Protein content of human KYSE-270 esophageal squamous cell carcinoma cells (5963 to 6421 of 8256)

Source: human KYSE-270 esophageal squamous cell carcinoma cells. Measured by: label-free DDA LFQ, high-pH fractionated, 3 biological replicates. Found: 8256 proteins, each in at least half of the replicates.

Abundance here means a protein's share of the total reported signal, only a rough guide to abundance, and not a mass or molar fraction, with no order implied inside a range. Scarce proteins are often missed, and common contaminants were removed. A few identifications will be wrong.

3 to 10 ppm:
Gene	Protein
AAMDC	Mth938 domain-containing protein
ABHD6	Monoacylglycerol lipase ABHD6
ACSS3	Acyl-CoA synthetase short-chain family member 3, mitochondrial
ADCY9	Adenylate cyclase type 9
ADGRG2	Adhesion G-protein coupled receptor G2
ADO	2-aminoethanethiol dioxygenase
ADSS1	Adenylosuccinate synthetase isozyme 1
AFG1L	AFG1-like ATPase
AFTPH	Aftiphilin
AGO1	Protein argonaute-1
AGPAT2	1-acyl-sn-glycerol-3-phosphate acyltransferase beta
AKT1S1	Proline-rich AKT1 substrate 1
ALKBH2	DNA oxidative demethylase ALKBH2
AMBRA1	Activating molecule in BECN1-regulated autophagy protein 1
AMDHD2	N-acetylglucosamine-6-phosphate deacetylase
AMZ2	Archaemetzincin-2
ANAPC10	Anaphase-promoting complex subunit 10
ANKRD52	Serine/threonine-protein phosphatase 6 regulatory ankyrin repeat subunit C
ANKRD54	Ankyrin repeat domain-containing protein 54
ANKS6	Ankyrin repeat and SAM domain-containing protein 6
AP3B2	AP-3 complex subunit beta-2
AP5Z1	AP-5 complex subunit zeta-1
APBB2	Amyloid beta precursor protein binding family B member 2
APPBP2	Amyloid protein-binding protein 2
ARG2	Arginase-2, mitochondrial
ARHGAP39	Rho GTPase-activating protein 39
ARHGAP45	Rho GTPase-activating protein 45
ARHGEF11	Rho guanine nucleotide exchange factor 11
ARIH2	E3 ubiquitin-protein ligase ARIH2
ARL10	ADP-ribosylation factor-like protein 10
ARL6IP1	ADP-ribosylation factor-like protein 6-interacting protein 1
ARL6IP6	ADP-ribosylation factor-like protein 6-interacting protein 6
ATF1	Cyclic AMP-dependent transcription factor ATF-1
ATF3	Cyclic AMP-dependent transcription factor ATF-3
ATF6	Cyclic AMP-dependent transcription factor ATF-6 alpha
ATG13	Autophagy-related protein 13
ATN1	Atrophin-1
ATP2B3	Plasma membrane calcium-transporting ATPase 3
AVEN	Cell death regulator Aven
BAHD1	Bromo adjacent homology domain-containing 1 protein
BCAS3	BCAS3 microtubule associated cell migration factor
BEND7	BEN domain-containing protein 7
BHLHE40	Class E basic helix-loop-helix protein 40
BLOC1S2	Biogenesis of lysosome-related organelles complex 1 subunit 2
BLTP1	Bridge-like lipid transfer protein family member 1
C15orf40	UPF0235 protein C15orf40
C18orf21	UPF0711 protein C18orf21
C19orf25	UPF0449 protein C19orf25
C1orf122	Uncharacterized protein C1orf122
CALR3	Calreticulin-3
CAMSAP1	Calmodulin-regulated spectrin-associated protein 1
CASP7	Caspase-7
CCDC25	Coiled-coil domain-containing protein 25
CCDC71	Coiled-coil domain-containing protein 71
CCDC85C	Coiled-coil domain-containing protein 85C
CCDC88C	Protein Daple
CCND2	G1/S-specific cyclin-D2
CCNYL1	Cyclin-Y-like protein 1
CD320	CD320 antigen
CDC42BPA	Serine/threonine-protein kinase MRCK alpha
CDC42BPG	Serine/threonine-protein kinase MRCK gamma
CDCA7L	Cell division cycle-associated 7-like protein
CDON	Cell adhesion molecule-related/down-regulated by oncogenes
CDR2	Cerebellar degeneration-related protein 2
CDYL	Chromodomain Y-like protein
CELSR2	Cadherin EGF LAG seven-pass G-type receptor 2
CENPO	Centromere protein O
CENPS	Centromere protein S
CEP350	Centrosome-associated protein 350
CEP41	Centrosomal protein of 41 kDa
CEP63	Centrosomal protein of 63 kDa
CEP76	Centrosomal protein of 76 kDa
CERS6	Ceramide synthase 6
CFAP36	Cilia- and flagella-associated protein 36
CHMP4C	Charged multivesicular body protein 4c
CHPF2	Chondroitin sulfate glucuronyltransferase
CIAO2A	Cytosolic iron-sulfur assembly component 2A
CIAO2B	Cytosolic iron-sulfur assembly component 2B
CIC	Protein capicua homolog
CKS1B	Cyclin-dependent kinases regulatory subunit 1
CLGN	Calmegin
CLK2	Dual specificity protein kinase CLK2
CLN5	Bis(monoacylglycero)phosphate synthase CLN5
CNOT6L	CCR4-NOT transcription complex subunit 6-like
CNST	Consortin
COLGALT2	Procollagen galactosyltransferase 2
COMMD5	COMM domain-containing protein 5
CPM	Carboxypeptidase M
CRACD	Capping protein-inhibiting regulator of actin dynamics
CUTC	Copper homeostasis protein cutC homolog
CYBRD1	Plasma membrane ascorbate-dependent reductase CYBRD1
CYP27A1	Sterol 26-hydroxylase, mitochondrial
CYP27B1	25-hydroxyvitamin D-1 alpha hydroxylase, mitochondrial
CYP2J2	Cytochrome P450 2J2
CYTH3	Cytohesin-3
DAB2	Disabled homolog 2
DCTN5	Dynactin subunit 5
DDA1	DET1- and DDB1-associated protein 1
DDX19B	ATP-dependent RNA helicase DDX19B
DGAT1	Diacylglycerol O-acyltransferase 1
DGKE	Diacylglycerol kinase epsilon
DHDDS	Dehydrodolichyl diphosphate synthase complex subunit DHDDS
DIAPH2	Protein diaphanous homolog 2
DIP2A	Disco-interacting protein 2 homolog A
DIXDC1	Dixin
DKK3	Dickkopf-related protein 3
DLX6	Homeobox protein DLX-6
DNAJA4	DnaJ homolog subfamily A member 4
DNAJB14	DnaJ homolog subfamily B member 14
DNAL1	Dynein axonemal light chain 1
DNASE1L1	Deoxyribonuclease-1-like 1
DNMT3B	DNA (cytosine-5)-methyltransferase 3B
DOK1	Docking protein 1
DPF1	Zinc finger protein neuro-d4
DPH1	2-(3-amino-3-carboxypropyl)histidine synthase subunit 1
DTNBP1	Dysbindin
DYNLT3	Dynein light chain Tctex-type 3
E2F6	Transcription factor E2F6
EBAG9	Receptor-binding cancer antigen expressed on SiSo cells
ECD	Protein ecdysoneless homolog
EFNB2	Ephrin-B2
EGR1	Early growth response protein 1
EIF2AK3	Eukaryotic translation initiation factor 2-alpha kinase 3
ELP6	Elongator complex protein 6
ENGASE	Cytosolic endo-beta-N-acetylglucosaminidase
ENTPD4	Ectonucleoside triphosphate diphosphohydrolase 4
ENTPD5	Nucleoside diphosphate phosphatase ENTPD5
EPHA1	Ephrin type-A receptor 1
EPHB3	Ephrin type-B receptor 3
EPHB4	Ephrin type-B receptor 4
ESCO1	N-acetyltransferase ESCO1
ESPL1	Separin
ETS1	Protein C-ets-1
F8A1	40-kDa huntingtin-associated protein
FAM107B	Protein FAM107B
FAM111A	Serine protease FAM111A
FAM219A	Protein FAM219A
FANCA	Fanconi anemia group A protein
FANCL	E3 ubiquitin-protein ligase FANCL
FBLIM1	Filamin-binding LIM protein 1
FBXL20	F-box/LRR-repeat protein 20
FBXL4	F-box/LRR-repeat protein 4
FBXO21	F-box only protein 21
FDX2	Ferredoxin-2, mitochondrial
FIRRM	FIGNL1-interacting regulator of recombination and mitosis
FNBP1L	Formin-binding protein 1-like
FUNDC1	FUN14 domain-containing protein 1
FZD7	Frizzled-7
GABPB2	GA-binding protein subunit beta-2
GALNT5	Polypeptide N-acetylgalactosaminyltransferase 5
GATM	Glycine amidinotransferase, mitochondrial
GEN1	Flap endonuclease GEN homolog 1
GFOD2	Glucose-fructose oxidoreductase domain-containing protein 2
GGA1	ADP-ribosylation factor-binding protein GGA1
GLRX2	Glutaredoxin-2, mitochondrial
GNA15	Guanine nucleotide-binding protein subunit alpha-15
GNE	Bifunctional UDP-N-acetylglucosamine 2-epimerase/N-acetylmannosamine kinase
GOLPH3L	Golgi phosphoprotein 3-like
GPATCH11	G patch domain-containing protein 11
GPRC5B	G-protein coupled receptor family C group 5 member B
GRAMD1A	Protein Aster-A
GRB10	Growth factor receptor-bound protein 10
GTF2A1	Transcription initiation factor IIA subunit 1
HAUS1	HAUS augmin-like complex subunit 1
HAUS5	HAUS augmin-like complex subunit 5
HCFC2	Host cell factor 2
HDAC9	Histone deacetylase 9
HDDC3	Guanosine-3',5'-bis(diphosphate) 3'-pyrophosphohydrolase MESH1
HEATR5A	HEAT repeat-containing protein 5A
HID1	Protein HID1
HIF1A	Hypoxia-inducible factor 1-alpha
HMGN1	Non-histone chromosomal protein HMG-14
HOXC9	Homeobox protein Hox-C9
HPS5	BLOC-2 complex member HPS5
HUS1	Checkpoint protein HUS1
IER3IP1	Immediate early response 3-interacting protein 1
IFNGR1	Interferon gamma receptor 1
IFT57	Intraflagellar transport protein 57 homolog
IGFBP4	Insulin-like growth factor-binding protein 4
IGFBP5	Insulin-like growth factor-binding protein 5
IGFBP7	Insulin-like growth factor-binding protein 7
ING1	Inhibitor of growth protein 1
ING5	Inhibitor of growth protein 5
INPP5F	Phosphatidylinositide phosphatase SAC2
IQSEC1	IQ motif and SEC7 domain-containing protein 1
ITPRIP	Inositol 1,4,5-trisphosphate receptor-interacting protein
JADE3	Protein Jade-3
KBTBD11	Kelch repeat and BTB domain-containing protein 11
KBTBD2	Kelch repeat and BTB domain-containing protein 2
KBTBD6	Kelch repeat and BTB domain-containing protein 6
KCTD10	BTB/POZ domain-containing adapter for CUL3-mediated RhoA degradation protein 3
KCTD18	BTB/POZ domain-containing protein KCTD18
KDELR1	ER lumen protein-retaining receptor 1
KIF18B	Kinesin-like protein KIF18B
KLHL12	Kelch-like protein 12
L3MBTL2	Lethal(3)malignant brain tumor-like protein 2
LARGE2	Xylosyl- and glucuronyltransferase LARGE2
LGALSL	Galectin-related protein
LIN37	Protein lin-37 homolog
LMBR1	Limb region 1 protein homolog
LRP11	Low-density lipoprotein receptor-related protein 11
LRP12	Low-density lipoprotein receptor-related protein 12
LRP2	Low-density lipoprotein receptor-related protein 2
LYRM2	LYR motif-containing protein 2
LZTS2	Leucine zipper putative tumor suppressor 2
MAFG	Transcription factor MafG
MAN1A1	Mannosyl-oligosaccharide 1,2-alpha-mannosidase IA
MAP3K20	Mitogen-activated protein kinase kinase kinase 20
MAPK11	Mitogen-activated protein kinase 11
MBP	Myelin basic protein
MBTD1	MBT domain-containing protein 1
MED22	Mediator of RNA polymerase II transcription subunit 22
MED25	Mediator of RNA polymerase II transcription subunit 25
MED31	Mediator of RNA polymerase II transcription subunit 31
METTL9	Protein-L-histidine N-pros-methyltransferase
MFSD1	Lysosomal dipeptide transporter MFSD1
MIF4GD	MIF4G domain-containing protein
MKNK1	MAP kinase-interacting serine/threonine-protein kinase 1
MLF1	Myeloid leukemia factor 1
MMP2	72 kDa type IV collagenase
MNT	Max-binding protein MNT
MOCS1	Molybdenum cofactor biosynthesis protein 1
MON1B	Vacuolar fusion protein MON1 homolog B
MRPL35	Large ribosomal subunit protein bL35m
MTFR1L	Mitochondrial fission regulator 1-like
MTMR9	Myotubularin-related protein 9
MTRES1	Mitochondrial transcription rescue factor 1
MTRF1	Peptide chain release factor 1, mitochondrial
MX1	Interferon-induced GTP-binding protein Mx1
MYL3/MYL1	Myosin light chain 3
MYO9B	Unconventional myosin-IXb
MZT2A	Mitotic-spindle organizing protein 2A
N4BP3	NEDD4-binding protein 3
NARF	Nuclear prelamin A recognition factor
NCKIPSD	NCK-interacting protein with SH3 domain
NCOA6	Nuclear receptor coactivator 6
NCR3LG1	Natural cytotoxicity triggering receptor 3 ligand 1
NEO1	Neogenin
NET1	Neuroepithelial cell-transforming gene 1 protein
NEXN	Nexilin
NHLRC3	NHL repeat-containing protein 3
NHS	Actin remodeling regulator NHS
NIPA1	Magnesium transporter NIPA1
NKX2-5	Homeobox protein Nkx-2.5
NLRP2	NACHT, LRR and PYD domains-containing protein 2
NLRX1	NLR family member X1
NOPCHAP1	NOP protein chaperone 1
NOS1	Nitric oxide synthase 1
NPTX1	Neuronal pentraxin-1
NPTXR	Neuronal pentraxin receptor
NRSN2	Neurensin-2
NRXN3	Neurexin-3
NUS1	Dehydrodolichyl diphosphate synthase complex subunit NUS1
OCC1	Overexpressed in colon carcinoma 1 protein
OIP5	Protein Mis18-beta
OLFM1	Noelin
OSTC	Oligosaccharyltransferase complex subunit OSTC
OTUD7B	OTU domain-containing protein 7B
OXNAD1	Oxidoreductase NAD-binding domain-containing protein 1
PAG1	Phosphoprotein associated with glycosphingolipid-enriched microdomains 1
PANK2	Pantothenate kinase 2, mitochondrial
PCDH15	Protocadherin-15
PCDH7	Protocadherin-7
PCMTD2	Protein-L-isoaspartate O-methyltransferase domain-containing protein 2
PDCD2	Programmed cell death protein 2
PDCD2L	Programmed cell death protein 2-like
PDCL	Phosducin-like protein
PDP2	[Pyruvate dehydrogenase [acetyl-transferring]]-phosphatase 2, mitochondrial
PDZD8	PDZ domain-containing protein 8
PET100	Protein PET100 homolog, mitochondrial
PFKFB3	6-phosphofructo-2-kinase/fructose-2,6-bisphosphatase 3
PGS1	CDP-diacylglycerol--glycerol-3-phosphate 3-phosphatidyltransferase, mitochondrial
PHACTR2	Phosphatase and actin regulator 2
PHF12	PHD finger protein 12
PHKG2	Phosphorylase b kinase gamma catalytic chain, liver/testis isoform
PIAS4	E3 SUMO-protein ligase PIAS4
PIGN	GPI ethanolamine phosphate transferase 1
PIP4K2A	Phosphatidylinositol 5-phosphate 4-kinase type-2 alpha
PKNOX1	Homeobox protein PKNOX1
PLEKHA1	Pleckstrin homology domain-containing family A member 1
PLEKHG4B	Pleckstrin homology domain-containing family G member 4B
PMS1	PMS1 protein homolog 1
PNPLA4	Patatin-like phospholipase domain-containing protein 4
POF1B	Protein POF1B
POLD4	DNA polymerase delta subunit 4
POLE4	DNA polymerase epsilon subunit 4
POLG2	DNA polymerase subunit gamma-2
PPDPF	Pancreatic progenitor cell differentiation and proliferation factor
PPM1B	Protein phosphatase 1B
PRKAR1B	cAMP-dependent protein kinase type I-beta regulatory subunit
PRPF40B	Pre-mRNA-processing factor 40 homolog B
PRUNE2	Protein prune homolog 2
PSPH	Phosphoserine phosphatase
PTPRE	Receptor-type tyrosine-protein phosphatase epsilon
PTPRJ	Receptor-type tyrosine-protein phosphatase eta
PTTG1IP	Pituitary tumor-transforming gene 1 protein-interacting protein
PTX3	Pentraxin-related protein PTX3
PXK	PX domain-containing protein kinase-like protein
PXMP2	Peroxisomal membrane protein 2
RAC2	Ras-related C3 botulinum toxin substrate 2
RAD18	E3 ubiquitin-protein ligase RAD18
RAF1	RAF proto-oncogene serine/threonine-protein kinase
RAPGEF6	Rap guanine nucleotide exchange factor 6
RBMS1	RNA-binding motif, single-stranded-interacting protein 1
REPIN1	DNA-binding protein REPIN1
RHBDF1	Inactive rhomboid protein 1
RIC8B	Chaperone Ric-8B
RIMOC1	RAB7A-interacting MON1-CCZ1 complex subunit 1
RMI1	RecQ-mediated genome instability protein 1
RMND5A	E3 ubiquitin-protein transferase RMND5A
RNASEH1	Ribonuclease H1
RNF13	E3 ubiquitin-protein ligase RNF13
ROGDI	Protein rogdi homolog
RP9	Retinitis pigmentosa 9 protein
RPL22L1	Ribosomal protein eL22-like
RPP14	Ribonuclease P protein subunit p14
RPUSD4	Pseudouridylate synthase RPUSD4, mitochondrial
RSL24D1	Probable ribosome biogenesis protein RLP24
RUNX2	Runt-related transcription factor 2
RXRA	Retinoic acid receptor RXR-alpha
SALL1	Sal-like protein 1
SCARF1	Scavenger receptor class F member 1
SCYL3	Protein-associating with the carboxyl-terminal domain of ezrin
SDHD	Succinate dehydrogenase [ubiquinone] cytochrome b small subunit, mitochondrial
SELENOT	Thioredoxin reductase-like selenoprotein T
SEMA4C	Semaphorin-4C
SEMA4D	Semaphorin-4D
SENP6	Sentrin-specific protease 6
SERPINB8	Serpin B8
SERPING1	Plasma protease C1 inhibitor
SERPINI1	Neuroserpin
SETMAR	Histone-lysine N-methyltransferase SETMAR
SFR1	Swi5-dependent recombination DNA repair protein 1 homolog
SFRP1	Secreted frizzled-related protein 1
SFT2D2	Vesicle transport protein SFT2B
SFT2D3	Vesicle transport protein SFT2C
SGSH	N-sulphoglucosamine sulphohydrolase
SHFL	Shiftless antiviral inhibitor of ribosomal frameshifting protein
SHQ1	Protein SHQ1 homolog
SIAE	Sialate O-acetylesterase
SIRT2	NAD-dependent protein deacetylase sirtuin-2
SIX1	Homeobox protein SIX1
SLC16A10	Monocarboxylate transporter 10
SLC20A1	Sodium-dependent phosphate transporter 1
SLC25A33	Solute carrier family 25 member 33
SLC25A40	Mitochondrial glutathione transporter SLC25A40
SLC25A44	Solute carrier family 25 member 44
SLC25A46	Mitochondrial outer membrane protein SLC25A46
SLC2A6	Solute carrier family 2, facilitated glucose transporter member 6
SLC35F6	Solute carrier family 35 member F6
SLC43A2	Large neutral amino acids transporter small subunit 4
SLC49A4	Solute carrier family 49 member 4
SLC52A2	Solute carrier family 52, riboflavin transporter, member 2
SLIT1	Slit homolog 1 protein
SLX4	Structure-specific endonuclease subunit SLX4
SMAD3	Mothers against decapentaplegic homolog 3
SMIM20	Small integral membrane protein 20
SNX30	Sorting nexin-30
SP2	Transcription factor Sp2
SPOP	Speckle-type POZ protein
SPPL2A	Signal peptide peptidase-like 2A
SRGAP2	SLIT-ROBO Rho GTPase-activating protein 2
SS18	Protein SSXT
STAT5A	Signal transducer and activator of transcription 5A
STK25	Serine/threonine-protein kinase 25
SYNE1	Nesprin-1
SZT2	KICSTOR complex protein SZT2
TAF3	Transcription initiation factor TFIID subunit 3
TAF5L	TAF5-like RNA polymerase II p300/CBP-associated factor-associated factor 65 kDa subunit 5L
TANC2	Protein TANC2
TAX1BP1	Tax1-binding protein 1
TBC1D2B	TBC1 domain family member 2B
TBC1D5	TBC1 domain family member 5
TCEA2	Transcription elongation factor A protein 2
TCEAL3	Transcription elongation factor A protein-like 3
TDP2	Tyrosyl-DNA phosphodiesterase 2
TEX30	Testis-expressed protein 30
TGOLN2	Trans-Golgi network integral membrane protein 2
THAP11	THAP domain-containing protein 11
THUMPD2	U6 snRNA (guanine-N(2))-methyltransferase THUMPD2
TIAM1	Rho guanine nucleotide exchange factor TIAM1
TICRR	Treslin
TLE1/TLE4	Transducin-like enhancer protein 1
TM7SF2	Delta(14)-sterol reductase TM7SF2
TMBIM1	Protein lifeguard 3
TMED8	Protein TMED8
TMEM132A	Transmembrane protein 132A
TMEM132E	Transmembrane protein 132E
TMEM135	Transmembrane protein 135
TMEM177	Transmembrane protein 177
TMEM181	Transmembrane protein 181
TMEM186	Transmembrane protein 186
TMEM39A	Transmembrane protein 39A
TMEM67	Meckelin
TMEM9	Proton-transporting V-type ATPase complex assembly regulator TMEM9
TMLHE	Trimethyllysine dioxygenase, mitochondrial
TMSB15B/TMSB15A	Thymosin beta-15B
TNFRSF10B	Tumor necrosis factor receptor superfamily member 10B
TNFRSF10D	Tumor necrosis factor receptor superfamily member 10D
TNK1	Non-receptor tyrosine-protein kinase TNK1
TNK2	Activated CDC42 kinase 1
TPST1	Protein-tyrosine sulfotransferase 1
TRAF3IP2	E3 ubiquitin ligase TRAF3IP2
TRAF7	E3 ubiquitin-protein ligase TRAF7
TRAPPC8	Trafficking protein particle complex subunit 8
TSHZ3	Teashirt homolog 3
TSPAN8	Tetraspanin-8
TTC21B	Tetratricopeptide repeat protein 21B
TTC7A	Tetratricopeptide repeat protein 7A
TTC8	Tetratricopeptide repeat protein 8
TUBGCP4	Gamma-tubulin complex component 4
TXNDC16	Thioredoxin domain-containing protein 16
TXNL4B	Thioredoxin-like protein 4B
TYW1/TYW1B	S-adenosyl-L-methionine-dependent tRNA 4-demethylwyosine synthase TYW1
UAP1L1	UDP-N-acetylhexosamine pyrophosphorylase-like protein 1
UBE2Z	Ubiquitin-conjugating enzyme E2 Z
UBN1	Ubinuclein-1
UBN2	Ubinuclein-2
UBTD1	Ubiquitin domain-containing protein 1
UBXN6	UBX domain-containing protein 6
UCP1	Mitochondrial brown fat uncoupling protein 1
USP32	Ubiquitin carboxyl-terminal hydrolase 32
VAMP4	Vesicle-associated membrane protein 4
VPS25	Vacuolar protein-sorting-associated protein 25
VPS26B	Vacuolar protein sorting-associated protein 26B
VPS37A	Vacuolar protein sorting-associated protein 37A
VPS54	Vacuolar protein sorting-associated protein 54
VPS8	Vacuolar protein sorting-associated protein 8 homolog
WASF3	Actin-binding protein WASF3
WBP2	WW domain-binding protein 2
WDCP	WD repeat and coiled-coil-containing protein
WDR59	GATOR2 complex protein WDR59
WDR73	Integrator complex assembly factor WDR73
WIPF2	WAS/WASL-interacting protein family member 2
WRAP73	WD repeat-containing protein WRAP73
WWOX	WW domain-containing oxidoreductase
WWP2	NEDD4-like E3 ubiquitin-protein ligase WWP2
WWTR1	WW domain-containing transcription regulator protein 1
XRCC3	DNA repair protein XRCC3
YIPF5	Protein YIPF5
ZBED5	Zinc finger BED domain-containing protein 5
ZBTB4	Zinc finger and BTB domain-containing protein 4
ZBTB48	Zinc finger and BTB domain-containing protein 48
ZC3H3	Zinc finger CCCH domain-containing protein 3
ZC3H7B	Zinc finger CCCH domain-containing protein 7B
ZDHHC20	Palmitoyltransferase ZDHHC20
ZDHHC6	Palmitoyltransferase ZDHHC6
ZFAND6	AN1-type zinc finger protein 6
ZFHX3	Zinc finger homeobox protein 3
ZMAT2	Zinc finger matrin-type protein 2
ZMIZ1	Zinc finger MIZ domain-containing protein 1
ZNF346	Zinc finger protein 346
ZNF362	Zinc finger protein 362
ZNF48	Zinc finger protein 48
ZNF597	Zinc finger protein 597
ZNF668	Zinc finger protein 668
ZNF8	Zinc finger protein 8
ZNG1B	Zinc-regulated GTPase metalloprotein activator 1B
ZSWIM8	Zinc finger SWIM domain-containing protein 8